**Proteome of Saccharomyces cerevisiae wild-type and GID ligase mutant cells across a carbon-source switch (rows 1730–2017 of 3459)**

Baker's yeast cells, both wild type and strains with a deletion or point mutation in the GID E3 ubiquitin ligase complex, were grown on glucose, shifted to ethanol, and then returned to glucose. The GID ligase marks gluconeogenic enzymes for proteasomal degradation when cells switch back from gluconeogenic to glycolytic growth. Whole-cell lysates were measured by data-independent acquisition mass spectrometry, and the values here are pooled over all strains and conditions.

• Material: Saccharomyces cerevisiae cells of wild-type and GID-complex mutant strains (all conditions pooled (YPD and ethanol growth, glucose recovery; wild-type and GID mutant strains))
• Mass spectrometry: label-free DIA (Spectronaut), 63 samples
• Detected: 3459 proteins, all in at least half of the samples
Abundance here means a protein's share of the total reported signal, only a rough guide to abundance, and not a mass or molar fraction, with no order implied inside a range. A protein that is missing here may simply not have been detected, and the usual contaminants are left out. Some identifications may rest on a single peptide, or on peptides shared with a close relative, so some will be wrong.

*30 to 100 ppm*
{"gene": "ABD1", "description": "mRNA cap guanine-N(7) methyltransferase"}
{"gene": "ACL4", "description": "Assembly chaperone of RPL4"}
{"gene": "AFG1", "description": "Protein AFG1"}
{"gene": "AIM36", "description": "Altered inheritance of mitochondria protein 36, mitochondrial"}
{"gene": "AKR1", "description": "Palmitoyltransferase AKR1"}
{"gene": "ALG2", "description": "Alpha-1,3/1,6-mannosyltransferase ALG2"}
{"gene": "ALK1", "description": "Serine/threonine-protein kinase Haspin homolog ALK1"}
{"gene": "ALY2", "description": "Arrestin-related trafficking adapter 3"}
{"gene": "ANP1", "description": "Mannan polymerase II complex ANP1 subunit"}
{"gene": "APL2", "description": "AP-1 complex subunit beta-1"}
{"gene": "APL5", "description": "AP-3 complex subunit delta"}
{"gene": "ARD1", "description": "N-terminal acetyltransferase A complex catalytic subunit ARD1"}
{"gene": "ARE2", "description": "Sterol O-acyltransferase 2"}
{"gene": "ARH1", "description": "Probable NADPH:adrenodoxin oxidoreductase, mitochondrial"}
{"gene": "ASF1", "description": "Histone chaperone ASF1"}
{"gene": "AST2", "description": "Protein AST2"}
{"gene": "ATG18", "description": "Autophagy-related protein 18"}
{"gene": "AVT1", "description": "Vacuolar amino acid transporter 1"}
{"gene": "BDF1", "description": "Bromodomain-containing factor 1"}
{"gene": "BNA3", "description": "Probable kynurenine--oxoglutarate transaminase BNA3"}
{"gene": "BNA7", "description": "Kynurenine formamidase"}
{"gene": "BUD22", "description": "Bud site selection protein 22"}
{"gene": "CAF16", "description": "CCR4-associated factor 16"}
{"gene": "CBP4", "description": "Assembly factor CBP4"}
{"gene": "CDC31", "description": "Cell division control protein 31"}
{"gene": "CDC55", "description": "Protein phosphatase PP2A regulatory subunit B"}
{"gene": "CET1", "description": "mRNA-capping enzyme subunit beta"}
{"gene": "CIN8", "description": "Kinesin-like protein CIN8"}
{"gene": "CMC2", "description": "COX assembly mitochondrial protein 2"}
{"gene": "CMP2", "description": "Serine/threonine-protein phosphatase 2B catalytic subunit A2"}
{"gene": "CMS1", "description": "Protein CMS1"}
{"gene": "COQ11", "description": "MIOREX complex component 2"}
{"gene": "COT1", "description": "Vacuolar zinc transporter COT1"}
{"gene": "CPR7", "description": "Peptidyl-prolyl cis-trans isomerase CYP7"}
{"gene": "CRH1", "description": "Congo red hypersensitive protein 1"}
{"gene": "CTR9", "description": "RNA polymerase-associated protein CTR9"}
{"gene": "CUE4", "description": "CUE domain-containing protein CUE4"}
{"gene": "CYM1", "description": "Presequence protease, mitochondrial"}
{"gene": "DAP2", "description": "Dipeptidyl aminopeptidase B"}
{"gene": "DBF2", "description": "Cell cycle protein kinase DBF2"}
{"gene": "DBP8", "description": "ATP-dependent RNA helicase DBP8"}
{"gene": "DBP9", "description": "ATP-dependent RNA helicase DBP9"}
{"gene": "DCP2", "description": "m7GpppN-mRNA hydrolase"}
{"gene": "DET1", "description": "Broad-range acid phosphatase DET1"}
{"gene": "DIM1", "description": "Dimethyladenosine transferase"}
{"gene": "DLD2", "description": "D-2-hydroxyglutarate--pyruvate transhydrogenase DLD2"}
{"gene": "DNF1", "description": "Phospholipid-transporting ATPase DNF1"}
{"gene": "DNF2", "description": "Phospholipid-transporting ATPase DNF2"}
{"gene": "DPB4", "description": "DNA polymerase epsilon subunit D"}
{"gene": "DRE2", "description": "Fe-S cluster assembly protein DRE2"}
{"gene": "DTD1", "description": "D-aminoacyl-tRNA deacylase"}
{"gene": "ELO1", "description": "Fatty acid elongase 1"}
{"gene": "ELP3", "description": "Elongator complex protein 3"}
{"gene": "ENA2", "description": "Sodium/potassium exporting P-type ATPase 2"}
{"gene": "END3", "description": "Actin cytoskeleton-regulatory complex protein END3"}
{"gene": "ENP2", "description": "Ribosome biogenesis protein ENP2"}
{"gene": "ENT2", "description": "Epsin-2"}
{"gene": "ENT5", "description": "Epsin-5"}
{"gene": "ERG12", "description": "Mevalonate kinase"}
{"gene": "ERG28", "description": "Ergosterol biosynthetic protein 28"}
{"gene": "ERJ5", "description": "ER-localized J domain-containing protein 5"}
{"gene": "ERP2", "description": "Protein ERP2"}
{"gene": "ERP5", "description": "Protein ERP5"}
{"gene": "ERV41", "description": "ER-derived vesicles protein ERV41"}
{"gene": "ERV46", "description": "ER-derived vesicles protein ERV46"}
{"gene": "FAP7", "description": "Adenylate kinase isoenzyme 6 homolog FAP7"}
{"gene": "FBP26", "description": "Fructose-2,6-bisphosphatase"}
{"gene": "FDC1", "description": "Ferulic acid decarboxylase 1"}
{"gene": "FET5", "description": "Iron transport multicopper oxidase FET5"}
{"gene": "FRQ1", "description": "Calcium-binding protein NCS-1"}
{"gene": "GDE1", "description": "Glycerophosphocholine phosphodiesterase GDE1"}
{"gene": "GET2", "description": "Golgi to ER traffic protein 2"}
{"gene": "GIR2", "description": "Protein GIR2"}
{"gene": "GLO4", "description": "Hydroxyacylglutathione hydrolase, mitochondrial"}
{"gene": "GPN2", "description": "GPN-loop GTPase 2"}
{"gene": "GSY1", "description": "Glycogen [starch] synthase isoform 1"}
{"gene": "HCS1", "description": "DNA polymerase alpha-associated DNA helicase A"}
{"gene": "HEF3", "description": "Elongation factor 3B"}
{"gene": "HEH2", "description": "Inner nuclear membrane protein HEH2"}
{"gene": "HEM13", "description": "Oxygen-dependent coproporphyrinogen-III oxidase"}
{"gene": "HIF1", "description": "HAT1-interacting factor 1"}
{"gene": "HLJ1", "description": "Protein HLJ1"}
{"gene": "HPM1", "description": "Histidine protein methyltransferase 1"}
{"gene": "HRK1", "description": "Serine/threonine-protein kinase HRK1"}
{"gene": "HSE1", "description": "Class E vacuolar protein-sorting machinery protein HSE1"}
{"gene": "HXT6", "description": "High-affinity hexose transporter HXT6"}
{"gene": "IES5", "description": "Ino eighty subunit 5"}
{"gene": "IKI3", "description": "Elongator complex protein 1"}
{"gene": "IMG1", "description": "Large ribosomal subunit protein bL19m"}
{"gene": "IML2", "description": "Inclusion body clearance protein IML2"}
{"gene": "IMO32", "description": "Probable alcohol acetyltransferase"}
{"gene": "IRA1", "description": "Inhibitory regulator protein IRA1"}
{"gene": "IRC15", "description": "Increased recombination centers protein 15"}
{"gene": "KEL3", "description": "Kelch repeat-containing protein 3"}
{"gene": "KOG1", "description": "Target of rapamycin complex 1 subunit KOG1"}
{"gene": "KRE9", "description": "Cell wall synthesis protein KRE9"}
{"gene": "KRR1", "description": "KRR1 small subunit processome component"}
{"gene": "LAC1", "description": "Ceramide synthase LAC1"}
{"gene": "LAG1", "description": "Ceramide synthase LAG1"}
{"gene": "LCL2", "description": "Long chronological lifespan protein 2"}
{"gene": "LEC1", "description": "PX domain-containing protein LEC1"}
{"gene": "LEO1", "description": "RNA polymerase-associated protein LEO1"}
{"gene": "LRP1", "description": "Exosome complex protein LRP1"}
{"gene": "LSM4", "description": "LSM complex subunit LSM4"}
{"gene": "MAK11", "description": "Protein MAK11"}
{"gene": "MAK21", "description": "Ribosome biogenesis protein MAK21"}
{"gene": "MDL2", "description": "ATP-dependent permease MDL2, mitochondrial"}
{"gene": "MET12", "description": "Methylenetetrahydrofolate reductase 1"}
{"gene": "MET13", "description": "Methylenetetrahydrofolate reductase 2"}
{"gene": "MET22", "description": "3'(2'),5'-bisphosphate nucleotidase"}
{"gene": "MHP1", "description": "MAP-homologous protein 1"}
{"gene": "MHR1", "description": "Large ribosomal subunit protein mL67"}
{"gene": "MNN1", "description": "Alpha-1,3-mannosyltransferase MNN1"}
{"gene": "MNN11", "description": "Probable alpha-1,6-mannosyltransferase MNN11"}
{"gene": "MPP10", "description": "U3 small nucleolar RNA-associated protein MPP10"}
{"gene": "MPS1", "description": "Serine/threonine-protein kinase MPS1"}
{"gene": "MRP1", "description": "Small ribosomal subunit protein mS43"}
{"gene": "MRP13", "description": "Small ribosomal subunit protein mS27"}
{"gene": "MRP51", "description": "Small ribosomal subunit protein bS1m"}
{"gene": "MRPL20", "description": "Large ribosomal subunit protein mL58"}
{"gene": "MRPL23", "description": "Large ribosomal subunit protein uL13m"}
{"gene": "MRPL4", "description": "Large ribosomal subunit protein uL29m"}
{"gene": "MRPL40", "description": "Large ribosomal subunit protein uL24m"}
{"gene": "MRPS12", "description": "Small ribosomal subunit protein uS12m"}
{"gene": "MRPS35", "description": "Small ribosomal subunit protein mS45"}
{"gene": "MSC6", "description": "Meiotic sister-chromatid recombination protein 6, mitochondrial"}
{"gene": "MSC7", "description": "Putative aldehyde dehydrogenase-like protein YHR039C"}
{"gene": "MSO1", "description": "Protein MSO1"}
{"gene": "MTR10", "description": "mRNA transport regulator MTR10"}
{"gene": "MTR3", "description": "Exosome complex component MTR3"}
{"gene": "MYO5", "description": "Myosin-5"}
{"gene": "NAT5", "description": "N-alpha-acetyltransferase NAT5"}
{"gene": "NCB2", "description": "Negative cofactor 2 complex subunit beta"}
{"gene": "NGR1", "description": "Negative growth regulatory protein NGR1"}
{"gene": "NHA1", "description": "Na(+)/H(+) antiporter"}
{"gene": "NKP1", "description": "Inner kinetochore subunit NKP1"}
{"gene": "NOB1", "description": "20S-pre-rRNA D-site endonuclease NOB1"}
{"gene": "NOP14", "description": "Nucleolar complex protein 14"}
{"gene": "NOP9", "description": "Nucleolar protein 9"}
{"gene": "NPL6", "description": "Chromatin structure-remodeling complex subunit RSC7"}
{"gene": "NRP1", "description": "Putative RNA-binding protein involved in heterochromatin assembly"}
{"gene": "NTA1", "description": "Protein N-terminal amidase"}
{"gene": "NTE1", "description": "Lysophospholipase NTE1"}
{"gene": "NUP116", "description": "Nucleoporin NUP116/NSP116"}
{"gene": "NUP133", "description": "Nucleoporin NUP133"}
{"gene": "NUP84", "description": "Nucleoporin NUP84"}
{"gene": "NUT2", "description": "Mediator of RNA polymerase II transcription subunit 10"}
{"gene": "ODC2", "description": "Mitochondrial 2-oxodicarboxylate carrier 2"}
{"gene": "ORT1", "description": "Mitochondrial ornithine transporter 1"}
{"gene": "OSM1", "description": "Fumarate reductase 2"}
{"gene": "OST2", "description": "Dolichyl-diphosphooligosaccharide--protein glycosyltransferase subunit OST2"}
{"gene": "OTU1", "description": "Ubiquitin thioesterase OTU1"}
{"gene": "PAN5", "description": "2-dehydropantoate 2-reductase"}
{"gene": "PBP1", "description": "PAB1-binding protein 1"}
{"gene": "PFK26", "description": "6-phosphofructo-2-kinase 1"}
{"gene": "PLP2", "description": "Phosducin-like protein 2"}
{"gene": "PMT6", "description": "Dolichyl-phosphate-mannose--protein mannosyltransferase 6"}
{"gene": "PMU1", "description": "Probable phosphoglycerate mutase PMU1"}
{"gene": "POM34", "description": "Nucleoporin POM34"}
{"gene": "POP2", "description": "Poly(A) ribonuclease POP2"}
{"gene": "POT1", "description": "3-ketoacyl-CoA thiolase, peroxisomal"}
{"gene": "POX1", "description": "Acyl-coenzyme A oxidase"}
{"gene": "PPS1", "description": "Dual specificity protein phosphatase PPS1"}
{"gene": "PPX1", "description": "Polyphosphatase"}
{"gene": "PSK1", "description": "Serine/threonine-protein kinase PSK1"}
{"gene": "PSP2", "description": "Protein PSP2"}
{"gene": "PTC7", "description": "Protein phosphatase 2C homolog 7, mitochondrial"}
{"gene": "PTK2", "description": "Serine/threonine-protein kinase PTK2/STK2"}
{"gene": "PUF4", "description": "Pumilio homology domain family member 4"}
{"gene": "PXP1", "description": "2-hydroxyacyl-CoA lyase"}
{"gene": "RAP1", "description": "DNA-binding protein RAP1"}
{"gene": "RBK1", "description": "Ribokinase"}
{"gene": "RCL1", "description": "rRNA processing protein RCL1"}
{"gene": "REP1", "description": "Partitioning protein REP1"}
{"gene": "RFC3", "description": "Replication factor C subunit 3"}
{"gene": "RIM20", "description": "pH-response regulator protein palA/RIM20"}
{"gene": "RLF2", "description": "Chromatin assembly factor 1 subunit A"}
{"gene": "RML2", "description": "Large ribosomal subunit protein uL2m"}
{"gene": "RMT2", "description": "Protein arginine N-methyltransferase 2"}
{"gene": "RNY1", "description": "Ribonuclease T2-like"}
{"gene": "RPF1", "description": "Ribosome production factor 1"}
{"gene": "RQC2", "description": "Ribosome quality control complex subunit 2"}
{"gene": "RRD1", "description": "Serine/threonine-protein phosphatase 2A activator 1"}
{"gene": "RRP12", "description": "Ribosomal RNA-processing protein 12"}
{"gene": "RRP15", "description": "Ribosomal RNA-processing protein 15"}
{"gene": "RRP17", "description": "Ribosomal RNA-processing protein 17"}
{"gene": "RRP4", "description": "Exosome complex component RRP4"}
{"gene": "RRP43", "description": "Exosome complex component RRP43"}
{"gene": "RRP6", "description": "Exosome complex exonuclease RRP6"}
{"gene": "RSA3", "description": "Ribosome assembly protein 3"}
{"gene": "RSA4", "description": "Ribosome assembly protein 4"}
{"gene": "RSC30", "description": "Chromatin structure-remodeling complex protein RSC30"}
{"gene": "RSM10", "description": "Small ribosomal subunit protein uS10m"}
{"gene": "RSM23", "description": "Small ribosomal subunit protein mS29"}
{"gene": "RSM28", "description": "Small ribosomal subunit protein mS46"}
{"gene": "RSM7", "description": "Small ribosomal subunit protein uS7m"}
{"gene": "RTF1", "description": "RNA polymerase-associated protein RTF1"}
{"gene": "RTS1", "description": "Serine/threonine-protein phosphatase 2A 56 kDa regulatory subunit delta isoform"}
{"gene": "SAM3", "description": "S-adenosylmethionine permease SAM3"}
{"gene": "SCJ1", "description": "DnaJ-related protein SCJ1"}
{"gene": "SCS7", "description": "Ceramide very long chain fatty acid hydroxylase SCS7"}
{"gene": "SCW10", "description": "Probable family 17 glucosidase SCW10"}
{"gene": "SDH7", "description": "Succinate dehydrogenase assembly factor 3, mitochondrial"}
{"gene": "SDS24", "description": "Protein SDS24"}
{"gene": "SEC12", "description": "Guanine nucleotide-exchange factor SEC12"}
{"gene": "SEC22", "description": "Protein transport protein SEC22"}
{"gene": "SEC72", "description": "Translocation protein SEC72"}
{"gene": "SEH1", "description": "Nucleoporin SEH1"}
{"gene": "SGD1", "description": "Suppressor of glycerol defect protein 1"}
{"gene": "SHY1", "description": "Cytochrome oxidase assembly protein SHY1"}
{"gene": "SIN4", "description": "Mediator of RNA polymerase II transcription subunit 16"}
{"gene": "SIP2", "description": "SNF1 protein kinase subunit beta-2"}
{"gene": "SKI2", "description": "Antiviral helicase SKI2"}
{"gene": "SLF1", "description": "Protein SLF1"}
{"gene": "SLG1", "description": "Protein SLG1"}
{"gene": "SLX9", "description": "Ribosome biogenesis protein SLX9"}
{"gene": "SLY1", "description": "Protein SLY1"}
{"gene": "SNA3", "description": "Protein SNA3"}
{"gene": "SNF1", "description": "Carbon catabolite-derepressing protein kinase"}
{"gene": "SNL1", "description": "HSP70 co-chaperone SNL1"}
{"gene": "SPB1", "description": "27S pre-rRNA (guanosine(2922)-2'-O)-methyltransferase"}
{"gene": "SPE4", "description": "Spermine synthase SPE4"}
{"gene": "SPT15", "description": "TATA-box-binding protein"}
{"gene": "SRP101", "description": "Signal recognition particle receptor subunit alpha homolog"}
{"gene": "SRP102", "description": "Signal recognition particle receptor subunit beta"}
{"gene": "SRP72", "description": "Signal recognition particle subunit SRP72"}
{"gene": "SSM4", "description": "ERAD-associated E3 ubiquitin-protein ligase DOA10"}
{"gene": "STH1", "description": "Nuclear protein STH1/NPS1"}
{"gene": "SUR2", "description": "Sphingolipid C4-hydroxylase SUR2"}
{"gene": "SVL3", "description": "Styryl dye vacuolar localization protein 3"}
{"gene": "SWH1", "description": "Oxysterol-binding protein homolog 1"}
{"gene": "SYH1", "description": "SMY2 homolog 2"}
{"gene": "TAF10", "description": "SAGA complex/transcription factor TFIID complex subunit TAF10"}
{"gene": "TAN1", "description": "tRNA acetyltransferase TAN1"}
{"gene": "TFC1", "description": "Transcription factor tau 95 kDa subunit"}
{"gene": "TIF4632", "description": "Eukaryotic initiation factor 4F subunit p130"}
{"gene": "TIM21", "description": "Mitochondrial import inner membrane translocase subunit TIM21"}
{"gene": "TIM23", "description": "Mitochondrial import inner membrane translocase subunit TIM23"}
{"gene": "TOA2", "description": "Transcription initiation factor IIA subunit 2"}
{"gene": "TRM5", "description": "tRNA (guanine(37)-N(1))-methyltransferase"}
{"gene": "TRM7", "description": "tRNA (cytidine(32)/guanosine(34)-2'-O)-methyltransferase"}
{"gene": "TSR1", "description": "Ribosome biogenesis protein TSR1"}
{"gene": "TSR2", "description": "Pre-rRNA-processing protein TSR2"}
{"gene": "TVP18", "description": "Golgi apparatus membrane protein TVP18"}
{"gene": "TY1A-H/TY1A-OR/TY1A-PR2/…", "description": "Transposon Ty1-H Gag polyprotein"}
{"gene": "TY1B-MR1", "description": "Transposon Ty1-MR1 Gag-Pol polyprotein"}
{"gene": "UBA2", "description": "Ubiquitin-activating enzyme E1-like"}
{"gene": "UBA4", "description": "Adenylyltransferase and sulfurtransferase UBA4"}
{"gene": "UBP14", "description": "Ubiquitin carboxyl-terminal hydrolase 14"}
{"gene": "UBP3", "description": "Ubiquitin carboxyl-terminal hydrolase 3"}
{"gene": "UFD1", "description": "Ubiquitin fusion degradation protein 1"}
{"gene": "UFD2", "description": "E4 ubiquitin-protein ligase UFD2"}
{"gene": "UIP4", "description": "ULP1-interacting protein 4"}
{"gene": "UPF3", "description": "Nonsense-mediated mRNA decay protein 3"}
{"gene": "URE2", "description": "Transcriptional regulator URE2"}
{"gene": "UTP15", "description": "U3 small nucleolar RNA-associated protein 15"}
{"gene": "UTP18", "description": "U3 small nucleolar RNA-associated protein 18"}
{"gene": "UTP23", "description": "rRNA-processing protein UTP23"}
{"gene": "UTP4", "description": "U3 small nucleolar RNA-associated protein 4"}
{"gene": "UTP5", "description": "U3 small nucleolar RNA-associated protein 5"}
{"gene": "VCX1", "description": "Vacuolar calcium ion transporter"}
{"gene": "VPS4", "description": "Vacuolar protein sorting-associated protein 4"}
{"gene": "VPS60", "description": "Vacuolar protein-sorting-associated protein 60"}
{"gene": "VRP1", "description": "Verprolin"}
{"gene": "WHI4", "description": "Protein WHI4"}
{"gene": "YAP1", "description": "AP-1-like transcription factor YAP1"}
{"gene": "YBL028C", "description": "UPF0642 protein YBL028C"}
{"gene": "YBT1", "description": "ATP-dependent bile acid permease"}
{"gene": "YCH1", "description": "CDC25-like phosphatase YCH1"}
{"gene": "YCL012C", "description": "UPF0357 protein YCL012C"}
{"gene": "YDR381C-A", "description": "Uncharacterized mitochondrial outer membrane protein YDR381C-A"}
{"gene": "YER134C", "description": "Putative magnesium-dependent phosphatase YER134C"}
{"gene": "YGL039W", "description": "Putative uncharacterized oxidoreductase YGL039W"}
{"gene": "YGR026W", "description": "Uncharacterized membrane protein YGR026W"}
{"gene": "YGR117C", "description": "Uncharacterized protein YGR117C"}
{"gene": "YGR201C", "description": "Putative elongation factor 1 gamma homolog"}
{"gene": "YHR112C", "description": "Uncharacterized trans-sulfuration enzyme YHR112C"}
{"gene": "YIP5", "description": "Protein YIP5"}
{"gene": "YJL055W", "description": "LOG family protein YJL055W"}
{"gene": "YKL063C", "description": "Uncharacterized protein YKL063C"}
{"gene": "YKL069W", "description": "Free methionine-R-sulfoxide reductase"}
{"gene": "YLR225C", "description": "Uncharacterized SVF1-like protein YLR225C"}
{"gene": "YME2", "description": "Mitochondrial escape protein 2"}
{"gene": "YMR178W", "description": "Uncharacterized protein YMR178W"}
{"gene": "YNL035C", "description": "Uncharacterized WD repeat-containing protein YNL035C"}
{"gene": "YNL040W", "description": "Putative alanyl-tRNA editing protein alaX"}
{"gene": "YNL115C", "description": "Uncharacterized vacuolar membrane protein YNL115C"}
{"gene": "YPI1", "description": "Type 1 phosphatases regulator YPI1"}